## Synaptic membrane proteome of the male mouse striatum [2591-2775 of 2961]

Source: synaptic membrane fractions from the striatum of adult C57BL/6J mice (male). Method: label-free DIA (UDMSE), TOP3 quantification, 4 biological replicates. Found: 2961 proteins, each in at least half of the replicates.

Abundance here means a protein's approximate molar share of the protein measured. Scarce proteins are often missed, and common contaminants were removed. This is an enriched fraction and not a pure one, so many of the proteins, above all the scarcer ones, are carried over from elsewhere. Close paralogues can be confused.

| rank | gene | protein name | abundance (ppm) | seen in |
| --- | --- | --- | --- | --- |
| 2591 | Thrap3 | Thyroid hormone receptor-associated protein 3 | 37 | 4/4 |
| 2592 | Bckdk | Branched-chain alpha-ketoacid dehydrogenase kinase | 37 | 4/4 |
| 2593 | Pitpnb | Phosphatidylinositol transfer protein beta isoform | 37 | 4/4 |
| 2594 | Spred2 | Sprouty-related, EVH1 domain-containing protein 2 | 37 | 4/4 |
| 2595 | Dnaja4 | DnaJ homolog subfamily A member 4 | 37 | 4/4 |
| 2596 | Ppp6r2 | Serine/threonine-protein phosphatase 6 regulatory subunit 2 | 37 | 4/4 |
| 2597 | Pi4k2a | Phosphatidylinositol 4-kinase type 2-alpha | 37 | 4/4 |
| 2598 | Pgap1 | GPI inositol-deacylase | 37 | 4/4 |
| 2599 | Hsdl2 | Hydroxysteroid dehydrogenase-like protein 2 | 37 | 4/4 |
| 2600 | Ilf3 | Interleukin enhancer-binding factor 3 | 37 | 4/4 |
| 2601 | Sub1 | Activated RNA polymerase II transcriptional coactivator p15 | 37 | 4/4 |
| 2602 | Nos1 | Nitric oxide synthase 1 | 37 | 4/4 |
| 2603 | Kiaa0513 | Uncharacterized protein KIAA0513 | 37 | 4/4 |
| 2604 | Timm8b | Mitochondrial import inner membrane translocase subunit Tim8 B | 37 | 4/4 |
| 2605 | Arl15 | ADP-ribosylation factor-like protein 15 | 37 | 4/4 |
| 2606 | Psmc3 | 26S proteasome regulatory subunit 6A | 36 | 4/4 |
| 2607 | Rmdn2 | Regulator of microtubule dynamics protein 2 | 36 | 4/4 |
| 2608 | Camk1d | Calcium/calmodulin-dependent protein kinase type 1D | 36 | 4/4 |
| 2609 | Neto2 | Neuropilin and tolloid-like protein 2 | 36 | 4/4 |
| 2610 | Snrpf | Small nuclear ribonucleoprotein F | 36 | 4/4 |
| 2611 | Rad50 | DNA repair protein RAD50 | 36 | 4/4 |
| 2612 | Fam234b | Protein FAM234B | 36 | 4/4 |
| 2613 | C1qa | Complement C1q subcomponent subunit A | 36 | 4/4 |
| 2614 | Arhgap35 | Rho GTPase-activating protein 35 | 36 | 4/4 |
| 2615 | Tyro3 | Tyrosine-protein kinase receptor TYRO3 | 36 | 4/4 |
| 2616 | Mrps2 | Small ribosomal subunit protein uS2m | 36 | 3/4 |
| 2617 | Eno3 | Beta-enolase | 36 | 4/4 |
| 2618 | Fxr1 | RNA-binding protein FXR1 | 36 | 4/4 |
| 2619 | Cope | Coatomer subunit epsilon | 36 | 4/4 |
| 2620 | Myh3 | Myosin-3 | 36 | 4/4 |
| 2621 | Bltp3b | Bridge-like lipid transfer protein family member 3B | 36 | 4/4 |
| 2622 | Vps41 | Vacuolar protein sorting-associated protein 41 homolog | 36 | 4/4 |
| 2623 | Inpp1 | Inositol polyphosphate 1-phosphatase | 36 | 4/4 |
| 2624 | Psma5 | Proteasome subunit alpha type-5 | 36 | 4/4 |
| 2625 | Strip1 | Striatin-interacting protein 1 | 35 | 4/4 |
| 2626 | Dock11 | Dedicator of cytokinesis protein 11 | 35 | 4/4 |
| 2627 | Ampd2 | AMP deaminase 2 | 35 | 4/4 |
| 2628 | Itgam | Integrin alpha-M | 35 | 4/4 |
| 2629 | Cnot1 | CCR4-NOT transcription complex subunit 1 | 35 | 4/4 |
| 2630 | Cdc42ep1 | Cdc42 effector protein 1 | 35 | 4/4 |
| 2631 | Lgmn | Legumain | 35 | 4/4 |
| 2632 | Strn3 | Striatin-3 | 35 | 4/4 |
| 2633 | Braf | Serine/threonine-protein kinase B-raf | 35 | 4/4 |
| 2634 | Csnk1e | Casein kinase I isoform epsilon | 35 | 4/4 |
| 2635 | Top1 | DNA topoisomerase 1 | 35 | 4/4 |
| 2636 | Epdr1 | Mammalian ependymin-related protein 1 | 35 | 4/4 |
| 2637 | Smarcc2 | SWI/SNF complex subunit SMARCC2 | 34 | 4/4 |
| 2638 | Ppp4r4 | Serine/threonine-protein phosphatase 4 regulatory subunit 4 | 34 | 4/4 |
| 2639 | Dpm1 | Dolichol-phosphate mannosyltransferase subunit 1 | 34 | 4/4 |
| 2640 | Tex2 | Testis-expressed protein 2 | 34 | 4/4 |
| 2641 | Mrpl4 | Large ribosomal subunit protein uL4m | 34 | 4/4 |
| 2642 | Aifm3 | Apoptosis-inducing factor 3 | 34 | 4/4 |
| 2643 | Appl2 | DCC-interacting protein 13-beta | 34 | 4/4 |
| 2644 | Pak2 | Serine/threonine-protein kinase PAK 2 | 34 | 4/4 |
| 2645 | Fmnl1 | Formin-like protein 1 | 34 | 4/4 |
| 2646 | Chd4 | Chromodomain-helicase-DNA-binding protein 4 | 34 | 4/4 |
| 2647 | Eftud2 | 116 kDa U5 small nuclear ribonucleoprotein component | 34 | 4/4 |
| 2648 | Ppp6r1 | Serine/threonine-protein phosphatase 6 regulatory subunit 1 | 34 | 4/4 |
| 2649 | Vps4a | Vacuolar protein sorting-associated protein 4A | 34 | 4/4 |
| 2650 | Spag9 | C-Jun-amino-terminal kinase-interacting protein 4 | 34 | 4/4 |
| 2651 | Ptpn1 | Tyrosine-protein phosphatase non-receptor type 1 | 34 | 4/4 |
| 2652 | Sorl1 | Sortilin-related receptor | 34 | 4/4 |
| 2653 | Rab33b | Ras-related protein Rab-33B | 34 | 4/4 |
| 2654 | Mtif2 | Translation initiation factor IF-2, mitochondrial | 34 | 4/4 |
| 2655 | Enah | Protein enabled homolog | 34 | 4/4 |
| 2656 | Scg2 | Secretogranin-2 | 33 | 4/4 |
| 2657 | Unc5a | Netrin receptor UNC5A | 33 | 4/4 |
| 2658 | Als2 | Alsin | 33 | 4/4 |
| 2659 | Galnt5 | Polypeptide N-acetylgalactosaminyltransferase 5 | 33 | 4/4 |
| 2660 | Clic1 | Chloride intracellular channel protein 1 | 33 | 3/4 |
| 2661 | Adpgk | ADP-dependent glucokinase | 33 | 4/4 |
| 2662 | Gtf3c1 | General transcription factor 3C polypeptide 1 | 33 | 4/4 |
| 2663 | Atat1 | Alpha-tubulin N-acetyltransferase 1 | 33 | 4/4 |
| 2664 | Akt3 | RAC-gamma serine/threonine-protein kinase | 33 | 4/4 |
| 2665 | Nat14 | Probable N-acetyltransferase 14 | 33 | 4/4 |
| 2666 | Stub1 | E3 ubiquitin-protein ligase CHIP | 33 | 4/4 |
| 2667 | Capns1 | Calpain small subunit 1 | 33 | 4/4 |
| 2668 | Mvb12b | Multivesicular body subunit 12B | 33 | 4/4 |
| 2669 | Rgs14 | Regulator of G-protein signaling 14 | 33 | 4/4 |
| 2670 | Khsrp | Far upstream element-binding protein 2 | 32 | 4/4 |
| 2671 | Tnc | Tenascin | 32 | 4/4 |
| 2672 | Sarnp | SAP domain-containing ribonucleoprotein | 32 | 3/4 |
| 2673 | Ubtf | Nucleolar transcription factor 1 | 32 | 4/4 |
| 2674 | Nwd2 | NACHT and WD repeat domain-containing protein 2 | 32 | 4/4 |
| 2675 | Mtus2 | Microtubule-associated tumor suppressor candidate 2 homolog | 32 | 4/4 |
| 2676 | Mb21d2 | Nucleotidyltransferase MB21D2 | 32 | 4/4 |
| 2677 | Myo15a | Unconventional myosin-XV | 32 | 4/4 |
| 2678 | Mtfp1 | Mitochondrial fission process protein 1 | 32 | 4/4 |
| 2679 | Ppme1 | Protein phosphatase methylesterase 1 | 31 | 4/4 |
| 2680 | Kcnc3 | Voltage-gated potassium channel KCNC3 | 31 | 4/4 |
| 2681 | Osbpl6 | Oxysterol-binding protein-related protein 6 | 31 | 4/4 |
| 2682 | Actbl2 | Beta-actin-like protein 2 | 31 | 4/4 |
| 2683 | Pik3c2a | Phosphatidylinositol 4-phosphate 3-kinase C2 domain-containing subunit alpha | 31 | 4/4 |
| 2684 | Pde4a | 3',5'-cyclic-AMP phosphodiesterase 4A | 31 | 4/4 |
| 2685 | Rac2 | Ras-related C3 botulinum toxin substrate 2 | 31 | 4/4 |
| 2686 | Limch1 | LIM and calponin homology domains-containing protein 1 | 31 | 4/4 |
| 2687 | Dock9 | Dedicator of cytokinesis protein 9 | 31 | 4/4 |
| 2688 | Pikfyve | 1-phosphatidylinositol 3-phosphate 5-kinase | 31 | 4/4 |
| 2689 | Ephb3 | Ephrin type-B receptor 3 | 31 | 4/4 |
| 2690 | Efl1 | Elongation factor-like GTPase 1 | 31 | 3/4 |
| 2691 | Nisch | Nischarin | 30 | 4/4 |
| 2692 | Rps28 | Small ribosomal subunit protein eS28 | 30 | 2/4 |
| 2693 | Gstm3 | Glutathione S-transferase Mu 3 | 30 | 4/4 |
| 2694 | Slc1a6 | Excitatory amino acid transporter 4 | 30 | 4/4 |
| 2695 | Rab30 | Ras-related protein Rab-30 | 30 | 4/4 |
| 2696 | Mms19 | MMS19 nucleotide excision repair protein homolog | 30 | 4/4 |
| 2697 | Dip2a | Disco-interacting protein 2 homolog A | 30 | 4/4 |
| 2698 | Ppp1r1b | Protein phosphatase 1 regulatory subunit 1B | 30 | 4/4 |
| 2699 | Sf3a1 | Splicing factor 3A subunit 1 | 29 | 4/4 |
| 2700 | Pcnx3 | Pecanex-like protein 3 | 29 | 4/4 |
| 2701 | Eps8 | Epidermal growth factor receptor kinase substrate 8 | 29 | 4/4 |
| 2702 | Nell2 | Protein kinase C-binding protein NELL2 | 29 | 4/4 |
| 2703 | Erlin1 | Erlin-1 | 29 | 4/4 |
| 2704 | Cpd | Carboxypeptidase D | 29 | 4/4 |
| 2705 | Gigyf2 | GRB10-interacting GYF protein 2 | 29 | 4/4 |
| 2706 | Glyr1 | Cytokine-like nuclear factor N-PAC | 29 | 4/4 |
| 2707 | Rpsa | Small ribosomal subunit protein uS2 | 29 | 2/4 |
| 2708 | Myh8 | Myosin-8 | 29 | 4/4 |
| 2709 | Tra2b | Transformer-2 protein homolog beta | 29 | 4/4 |
| 2710 | Efcab6 | EF-hand calcium-binding domain-containing protein 6 | 29 | 3/4 |
| 2711 | Dock1 | Dedicator of cytokinesis protein 1 | 29 | 4/4 |
| 2712 | Homer2 | Homer protein homolog 2 | 29 | 4/4 |
| 2713 | Prpf6 | Pre-mRNA-processing factor 6 | 29 | 4/4 |
| 2714 | Hspg2 | Basement membrane-specific heparan sulfate proteoglycan core protein | 28 | 4/4 |
| 2715 | Parp1 | Poly [ADP-ribose] polymerase 1 | 28 | 4/4 |
| 2716 | Ddn | Dendrin | 28 | 4/4 |
| 2717 | Usp46 | Ubiquitin carboxyl-terminal hydrolase 46 | 28 | 4/4 |
| 2718 | Copg1 | Coatomer subunit gamma-1 | 28 | 4/4 |
| 2719 | Ncl | Nucleolin | 28 | 4/4 |
| 2720 | Septin10 | Septin-10 | 28 | 4/4 |
| 2721 | Sae1 | SUMO-activating enzyme subunit 1 | 28 | 4/4 |
| 2722 | Calb2 | Calretinin | 28 | 4/4 |
| 2723 | Kcnt1 | Potassium channel subfamily T member 1 | 28 | 4/4 |
| 2724 | Elac2 | Zinc phosphodiesterase ELAC protein 2 | 28 | 4/4 |
| 2725 | Rpl38 | Large ribosomal subunit protein eL38 | 28 | 3/4 |
| 2726 | Hax1 | HCLS1-associated protein X-1 | 27 | 4/4 |
| 2727 | Fkbp4 | Peptidyl-prolyl cis-trans isomerase FKBP4 | 27 | 4/4 |
| 2728 | Wnk2 | Serine/threonine-protein kinase WNK2 | 27 | 4/4 |
| 2729 | Gmfb | Glia maturation factor beta | 27 | 3/4 |
| 2730 | Oxsr1 | Serine/threonine-protein kinase OSR1 | 27 | 4/4 |
| 2731 | Nfia | Nuclear factor 1 A-type | 27 | 4/4 |
| 2732 | Col11a2 | Collagen alpha-2(XI) chain | 27 | 2/4 |
| 2733 | Ndel1 | Nuclear distribution protein nudE-like 1 | 27 | 4/4 |
| 2734 | Mrtfb | Myocardin-related transcription factor B | 27 | 4/4 |
| 2735 | Arf2 | ADP-ribosylation factor 2 | 27 | 4/4 |
| 2736 | Rps12 | Small ribosomal subunit protein eS12 | 27 | 4/4 |
| 2737 | Arrb1 | Beta-arrestin-1 | 27 | 4/4 |
| 2738 | Mrps31 | Small ribosomal subunit protein mS31 | 27 | 4/4 |
| 2739 | Prkcsh | Glucosidase 2 subunit beta | 27 | 4/4 |
| 2740 | Rbm39 | RNA-binding protein 39 | 26 | 4/4 |
| 2741 | Dhdh | Trans-1,2-dihydrobenzene-1,2-diol dehydrogenase | 26 | 4/4 |
| 2742 | Amacr | Alpha-methylacyl-CoA racemase | 26 | 4/4 |
| 2743 | Rpl10l | Large ribosomal subunit protein uL16-like | 26 | 4/4 |
| 2744 | Nop56 | Nucleolar protein 56 | 26 | 4/4 |
| 2745 | Hbb-y | Hemoglobin subunit epsilon-Y2 | 26 | 4/4 |
| 2746 | Iqgap2 | Ras GTPase-activating-like protein IQGAP2 | 26 | 4/4 |
| 2747 | Lrrc40 | Leucine-rich repeat-containing protein 40 | 26 | 4/4 |
| 2748 | Ythdc2 | 3'-5' RNA helicase YTHDC2 | 26 | 3/4 |
| 2749 | Cmpk2 | UMP-CMP kinase 2, mitochondrial | 26 | 4/4 |
| 2750 | Pcsk1n | ProSAAS | 26 | 4/4 |
| 2751 | Serac1 | Protein SERAC1 | 26 | 4/4 |
| 2752 | Shisa6 | Protein shisa-6 | 26 | 4/4 |
| 2753 | Denr | Density-regulated protein | 26 | 4/4 |
| 2754 | Eif5 | Eukaryotic translation initiation factor 5 | 26 | 4/4 |
| 2755 | Usp24 | Ubiquitin carboxyl-terminal hydrolase 24 | 26 | 4/4 |
| 2756 | Fibcd1 | Fibrinogen C domain-containing protein 1 | 26 | 4/4 |
| 2757 | Map3k5 | Mitogen-activated protein kinase kinase kinase 5 | 26 | 4/4 |
| 2758 | Ppp2r2c | Serine/threonine-protein phosphatase 2A 55 kDa regulatory subunit B gamma isoform | 26 | 4/4 |
| 2759 | Xkr7 | XK-related protein 7 | 26 | 3/4 |
| 2760 | Cep135 | Centrosomal protein of 135 kDa | 26 | 4/4 |
| 2761 | Pgk2 | Phosphoglycerate kinase 2 | 26 | 4/4 |
| 2762 | Cyth3 | Cytohesin-3 | 26 | 4/4 |
| 2763 | Numa1 | Nuclear mitotic apparatus protein 1 | 26 | 4/4 |
| 2764 | Ephb6 | Ephrin type-B receptor 6 | 25 | 4/4 |
| 2765 | Ubqln2 | Ubiquilin-2 | 25 | 3/4 |
| 2766 | Pole | DNA polymerase epsilon catalytic subunit A | 25 | 4/4 |
| 2767 | Ap3m1 | AP-3 complex subunit mu-1 | 25 | 4/4 |
| 2768 | Gss | Glutathione synthetase | 25 | 4/4 |
| 2769 | Ptgr3 | Prostaglandin reductase-3 | 25 | 4/4 |
| 2770 | Coa7 | Cytochrome c oxidase assembly factor 7 | 25 | 4/4 |
| 2771 | Efhd2 | EF-hand domain-containing protein D2 | 25 | 3/4 |
| 2772 | Szt2 | KICSTOR complex protein SZT2 | 25 | 4/4 |
| 2773 | Lrrtm4 | Leucine-rich repeat transmembrane neuronal protein 4 | 24 | 4/4 |
| 2774 | Gatad2b | Transcriptional repressor p66-beta | 24 | 3/4 |
| 2775 | Hecw2 | E3 ubiquitin-protein ligase HECW2 | 24 | 4/4 |